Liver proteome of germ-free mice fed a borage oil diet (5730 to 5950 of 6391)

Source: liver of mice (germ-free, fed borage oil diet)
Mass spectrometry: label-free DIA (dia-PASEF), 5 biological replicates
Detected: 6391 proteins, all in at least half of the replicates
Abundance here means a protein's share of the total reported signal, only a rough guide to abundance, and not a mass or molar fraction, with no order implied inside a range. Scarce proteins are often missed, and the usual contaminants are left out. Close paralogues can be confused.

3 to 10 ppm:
Adarb1, Double-stranded RNA-specific editase 1 [Q91ZS8]
Aga, N(4)-(beta-N-acetylglucosaminyl)-L-asparaginase [Q64191]
Akap12, A-kinase anchor protein 12 [Q9WTQ5]
Atxn7l3b, Ataxin-7-like protein 3B [Q3UD01]
Cic, Protein capicua homolog [Q924A2]
Cwc22, Pre-mRNA-splicing factor CWC22 homolog [Q8C5N3]
Dip2b, Disco-interacting protein 2 homolog B [Q3UH60]
Gpr107, Protein GPR107 [Q8BUV8]
Map2k5, Dual specificity mitogen-activated protein kinase kinase 5 [Q9WVS7]
Morc3, MORC family CW-type zinc finger protein 3 [F7BJB9]
Mst1, Hepatocyte growth factor-like protein [P26928]
Mtg1, Mitochondrial ribosome-associated GTPase 1 [Q8R2R6]
Mthfsd, Methenyltetrahydrofolate synthase domain-containing protein [Q3URQ7]
Ppp4c, Serine/threonine-protein phosphatase 4 catalytic subunit [P97470]
Prkce, Protein kinase C epsilon type [P16054]
Prmt9, Protein arginine N-methyltransferase 9 [Q3U3W5]
Rabl3, Rab-like protein 3 [Q9D4V7]
Rcl1, RNA 3'-terminal phosphate cyclase-like protein [Q9JJT0]
Rhob, Rho-related GTP-binding protein RhoB [P62746]
Sh2d4a, SH2 domain-containing protein 4A [Q9D7V1]
Slc30a10, Calcium/manganese antiporter SLC30A10 [Q3UVU3]
Synj1, Synaptojanin-1 [Q8CHC4]
Tmco4, Transmembrane and coiled-coil domain-containing protein 4 [Q91WU4]
Tmem11, Transmembrane protein 11, mitochondrial [Q8BK08]
Tmem176b, Transmembrane protein 176B [Q9R1Q6]
Ubxn2a, UBX domain-containing protein 2A [Q99KJ0]
Usp3, Ubiquitin carboxyl-terminal hydrolase 3 [Q91W36]

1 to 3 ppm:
Abhd10, Palmitoyl-protein thioesterase ABHD10, mitochondrial [Q6PE15]
Acot6, Acyl-coenzyme A thioesterase 6 [Q32Q92]
Adam23, Disintegrin and metalloproteinase domain-containing protein 23 [Q9R1V7]
Adat2, tRNA-specific adenosine deaminase 2 [Q6P6J0]
Aida, Axin interactor, dorsalization-associated protein [Q8C4Q6]
Ambra1, Activating molecule in BECN1-regulated autophagy protein 1 [A2AH22]
Ank2, Ankyrin-2 [Q8C8R3]
Ankrd39, Ankyrin repeat domain-containing protein 39 [Q9D2X0]
Ano10, Anoctamin-10 [Q8BH79]
Anxa13, Annexin A13 [Q99JG3]
Arhgap10, Rho GTPase-activating protein 10 [Q6Y5D8]
Arhgap23, Rho GTPase-activating protein 23 [Q69ZH9]
Arhgap6, Rho GTPase-activating protein 6 [O54834]
Arhgef18, Rho guanine nucleotide exchange factor 18 [Q6P9R4]
Arhgef6, Rho guanine nucleotide exchange factor 6 [Q8K4I3]
Arl14ep, ARL14 effector protein [Q8BIX3]
Atg101, Autophagy-related protein 101 [Q9D8Z6]
Becn1, Beclin-1 [O88597]
Bod1l, Biorientation of chromosomes in cell division protein 1-like 1 [E9Q6J5]
Borcs6, BLOC-1-related complex subunit 6 [Q9D6W8]
Brd8, Bromodomain-containing protein 8 [Q8R3B7]
C2cd5, C2 domain-containing protein 5 [Q7TPS5]
Cadm3, Cell adhesion molecule 3 [Q99N28]
Cfd, Complement factor D [P03953]
Cgref1, Cell growth regulator with EF hand domain protein 1 [Q8R1U2]
Chchd4, Mitochondrial intermembrane space import and assembly protein 40 [Q8VEA4]
Chd2, Chromodomain-helicase-DNA-binding protein 2 [E9PZM4]
Cinp, Cyclin-dependent kinase 2-interacting protein [Q9D0V8]
Clec14a, C-type lectin domain family 14 member A [Q8VCP9]
Clk3, Dual specificity protein kinase CLK3 [O35492]
Clp1, Polyribonucleotide 5'-hydroxyl-kinase Clp1 [Q99LI9]
Csnk1g3, Casein kinase I isoform gamma-3 [Q8C4X2]
Ctf1, Cardiotrophin-1 [Q60753]
Cttnbp2nl, CTTNBP2 N-terminal-like protein [Q99LJ0]
Custos, Protein CUSTOS [Q3UY34]
Cyth1, Cytohesin-1 [Q9QX11]
Ddx31, ATP-dependent DNA helicase DDX31 [Q6NZQ2]
Dgkz, Diacylglycerol kinase zeta [Q80UP3]
Dis3, Exosome complex exonuclease RRP44 [Q9CSH3]
Dnaaf5, Dynein axonemal assembly factor 5 [B9EJR8]
Dnajb14, DnaJ homolog subfamily B member 14 [Q149L6]
Dnajc16, DnaJ homolog subfamily C member 16 [Q80TN4]
Dnm1, Dynamin-1 [P39053]
Dpep1, Dipeptidase 1 [P31428]
Ehmt2, Histone-lysine N-methyltransferase EHMT2 [Q9Z148]
Eif4enif1, Eukaryotic translation initiation factor 4E transporter [Q9EST3]
Elmo2, Engulfment and cell motility protein 2 [Q8BHL5]
Emc3, ER membrane protein complex subunit 3 [Q99KI3]
Eml1, Echinoderm microtubule-associated protein-like 1 [Q05BC3]
Ensa, Alpha-endosulfine [P60840]
Eri1, 3'-5' exoribonuclease 1 [Q7TMF2]
Esrrg, Estrogen-related receptor gamma [P62509]
Ezh1, Histone-lysine N-methyltransferase EZH1 [P70351]
Fblim1, Filamin-binding LIM protein 1 [Q71FD7]
Fer, Tyrosine-protein kinase Fer [P70451]
Fli1, Friend leukemia integration 1 transcription factor [P26323]
Folr2, Folate receptor beta [Q05685]
Furin, Furin [P23188]
Gba2, Non-lysosomal glucosylceramidase [Q69ZF3]
Gcfc2, Intron Large complex component GCFC2 [Q8BKT3]
Gde1, Glycerophosphodiester phosphodiesterase 1 [Q9JL56]
Ghdc, GH3 domain-containing protein [Q99J23]
Gigyf1, GRB10-interacting GYF protein 1 [Q99MR1]
Gmeb2, Glucocorticoid modulatory element-binding protein 2 [P58929]
Gorab, RAB6-interacting golgin [Q8BRM2]
Gpatch8, G patch domain-containing protein 8 [A2A6A1]
Gtf2h4, General transcription factor IIH subunit 4 [O70422]
Homer3, Homer protein homolog 3 [Q99JP6]
Ier3ip1, Immediate early response 3-interacting protein 1 [Q9CR20]
Ifitm3, Interferon-induced transmembrane protein 3 [Q9CQW9]
Ift27, Intraflagellar transport protein 27 homolog [Q9D0P8]
Igf2r, Cation-independent mannose-6-phosphate receptor [Q07113]
Ighmbp2, DNA-binding protein SMUBP-2 [P40694]
Inhbe, Inhibin beta E chain [O08717]
Inpp5d, Phosphatidylinositol 3,4,5-trisphosphate 5-phosphatase 1 [Q9ES52]
Ints7, Integrator complex subunit 7 [Q7TQK1]
Iqce, IQ domain-containing protein E [Q6PCQ0]
Irs1, Insulin receptor substrate 1 [P35569]
Itga6, Integrin alpha-6 [Q61739]
Itgb3, Integrin beta-3 [O54890]
Jmjd7, Bifunctional peptidase and (3S)-lysyl hydroxylase Jmjd7 [P0C872]
Kalrn, Kalirin [A2CG49]
Kdm6a, Lysine-specific demethylase 6A [O70546]
Klf3, Krueppel-like factor 3 [Q60980]
Klhl22, Kelch-like protein 22 [Q99JN2]
Klhl25, Kelch-like protein 25 [Q8R2P1]
Lig3, DNA ligase 3 [P97386]
Lpxn, Leupaxin [Q99N69]
Lrp5, Low-density lipoprotein receptor-related protein 5 [Q91VN0]
Lrp6, Low-density lipoprotein receptor-related protein 6 [O88572]
Ltbp4, Latent-transforming growth factor beta-binding protein 4 [Q8K4G1]
Ltv1, Protein LTV1 homolog [Q6NSQ7]
Lyve1, Lymphatic vessel endothelial hyaluronic acid receptor 1 [Q8BHC0]
Lzts3, Leucine zipper putative tumor suppressor 3 [A2AHG0]
Mad2l1bp, MAD2L1-binding protein [Q9DCX1]
Map4k2, Mitogen-activated protein kinase kinase kinase kinase 2 [Q61161]
Mast3, Microtubule-associated serine/threonine-protein kinase 3 [Q3U214]
Mcm2, DNA replication licensing factor MCM2 [P97310]
Mcm6, DNA replication licensing factor MCM6 [P97311]
Mertk, Tyrosine-protein kinase Mer [Q60805]
Mettl14, N(6)-adenosine-methyltransferase non-catalytic subunit METTL14 [Q3UIK4]
Mettl15, 12S rRNA N(4)-cytidine methyltransferase METTL15 [Q9DCL4]
Mief1, Mitochondrial dynamics protein MID51 [Q8BGV8]
Mink1, Misshapen-like kinase 1 [Q9JM52]
Mre11, Double-strand break repair protein MRE11 [Q61216]
Mthfd1l, Monofunctional C1-tetrahydrofolate synthase, mitochondrial [Q3V3R1]
Mthfr, Methylenetetrahydrofolate reductase (NADPH) [Q9WU20]
Nbeal2, Neurobeachin-like protein 2 [Q6ZQA0]
Nfkbie, NF-kappa-B inhibitor epsilon [O54910]
Ngdn, Neuroguidin [Q9DB96]
Nhlrc1, E3 ubiquitin-protein ligase NHLRC1 [Q8BR37]
Nptn, Neuroplastin [P97300]
Nsun6, tRNA (cytosine(72)-C(5))-methyltransferase NSUN6 [Q7TS68]
P01660, Ig kappa chain V-III region PC 3741/TEPC 111
P33monox, Putative monooxygenase p33MONOX [Q9DBN4]
Pcmtd2, Protein-L-isoaspartate O-methyltransferase domain-containing protein 2 [Q8BHD8]
Pdss1, All trans-polyprenyl-diphosphate synthase PDSS1 [Q33DR2]
Pglyrp2, N-acetylmuramoyl-L-alanine amidase [Q8VCS0]
Pgm2l1, Glucose 1,6-bisphosphate synthase [Q8CAA7]
Phf11, PHD finger protein 11 [A6H5X4]
Pigs, GPI-anchor transamidase component PIGS [Q6PD26]
Pik3cb, Phosphatidylinositol 4,5-bisphosphate 3-kinase catalytic subunit beta isoform [Q8BTI9]
Pip5k1c, Phosphatidylinositol 4-phosphate 5-kinase type-1 gamma [O70161]
Pitpnm2, Membrane-associated phosphatidylinositol transfer protein 2 [Q6ZPQ6]
Pla1a, Phospholipase A1 member A [Q8VI78]
Pla2r1, Secretory phospholipase A2 receptor [Q62028]
Pop7, Ribonuclease P protein subunit p20 [Q9DCH2]
Ppfia3, Liprin-alpha-3 [P60469]
Prkab2, 5'-AMP-activated protein kinase subunit beta-2 [Q6PAM0]
Proser2, Proline and serine-rich protein 2 [Q8C5R2]
Prrc2b, Protein PRRC2B [Q7TPM1]
Ptgis, Prostacyclin synthase [O35074]
Pyhin1, Pyrin and HIN domain-containing protein 1 [Q8BV49]
Rabgap1, Rab GTPase-activating protein 1 [A2AWA9]
Rassf6, Ras association domain-containing protein 6 [Q80UQ2]
Rbm4, RNA-binding protein 4 [Q8C7Q4]
Retnlg, Resistin-like gamma [Q8K426]
Rfesd, Rieske domain-containing protein [Q8K2P6]
Rictor, Rapamycin-insensitive companion of mTOR [Q6QI06]
Rnaseh2b, Ribonuclease H2 subunit B [Q80ZV0]
Rnf41, E3 ubiquitin-protein ligase NRDP1 [Q8BH75]
Scarf2, Scavenger receptor class F member 2 [P59222]
Sh3bp5l, SH3 domain-binding protein 5-like [Q99LH9]
Shb, SH2 domain-containing adapter protein B [Q6PD21]
Slc27a4, Long-chain fatty acid transport protein 4 [Q91VE0]
Slc30a1, Proton-coupled zinc antiporter SLC30A1 [Q60738]
Slc30a9, Proton-coupled zinc antiporter SLC30A9, mitochondrial [Q5IRJ6]
Slc38a10, Solute carrier family 38 member 10 [Q5I012]
Smtn, Smoothelin [Q921U8]
Snap23, Synaptosomal-associated protein 23 [O09044]
Sowahb, Ankyrin repeat domain-containing protein SOWAHB [Q8BZW2]
Sox5, Transcription factor SOX-5 [P35710]
Spen, Msx2-interacting protein [Q62504]
Stab1, Stabilin-1 [Q8R4Y4]
Stag1, Cohesin subunit SA-1 [Q9D3E6]
Steap3, Metalloreductase STEAP3 [Q8CI59]
Sumo3, Small ubiquitin-related modifier 3 [Q9Z172]
Surf2, Surfeit locus protein 2 [P09926]
Syf2, Pre-mRNA-splicing factor SYF2 [Q9D198]
Syngr2, Synaptogyrin-2 [O55101]
Syt1, Synaptotagmin-1 [P46096]
Taf5, Transcription initiation factor TFIID subunit 5 [Q8C092]
Taf6, Transcription initiation factor TFIID subunit 6 [Q62311]
Tax1bp1, Tax1-binding protein 1 homolog [Q3UKC1]
Tbc1d2b, TBC1 domain family member 2B [Q3U0J8]
Tbc1d4, TBC1 domain family member 4 [Q8BYJ6]
Tex10, Testis-expressed protein 10 [Q3URQ0]
Tfb1m, Dimethyladenosine transferase 1, mitochondrial [Q8JZM0]
Tgtp2/Tgtp1, T-cell-specific guanine nucleotide triphosphate-binding protein 2 [Q3T9E4]
Themis2, Protein THEMIS2 [Q91YX0]
Tiam2, Rho guanine nucleotide exchange factor TIAM2 [Q6ZPF3]
Tjap1, Tight junction-associated protein 1 [Q9DCD5]
Tle3, Transducin-like enhancer protein 3 [Q08122]
Tmcc1, Transmembrane and coiled-coil domains protein 1 [Q69ZZ6]
Tnfaip3, Tumor necrosis factor alpha-induced protein 3 [Q60769]
Tram1, Translocating chain-associated membrane protein 1 [Q91V04]
Trappc10, Trafficking protein particle complex subunit 10 [Q3TLI0]
Trim47, E3 ubiquitin-protein ligase TRIM47 [Q8C0E3]
Trnau1ap, tRNA selenocysteine 1-associated protein 1 [Q80VC6]
Ttf2, Transcription termination factor 2 [Q5NC05]
Ubash3b, Ubiquitin-associated and SH3 domain-containing protein B [Q8BGG7]
Usp30, Ubiquitin carboxyl-terminal hydrolase 30 [Q3UN04]
Utp20, Small subunit processome component 20 homolog [Q5XG71]
Utp6, U3 small nucleolar RNA-associated protein 6 homolog [Q8VCY6]
Vipas39, Spermatogenesis-defective protein 39 homolog [Q8BGQ1]
Vrk3, Serine/threonine-protein kinase VRK3 [Q8K3G5]
Wdr46, WD repeat-containing protein 46 [Q9Z0H1]
Wipi1, WD repeat domain phosphoinositide-interacting protein 1 [Q8R3E3]
Wwc1, Protein KIBRA [Q5SXA9]
Xab2, Pre-mRNA-splicing factor SYF1 [Q9DCD2]
Zfand5, AN1-type zinc finger protein 5 [O88878]
Znf592, Zinc finger protein 592 [Q8BHZ4]
Zscan26, Zinc finger and SCAN domain-containing protein 26 [Q5RJ54]
Zyg11b, Protein zyg-11 homolog B [Q3UFS0]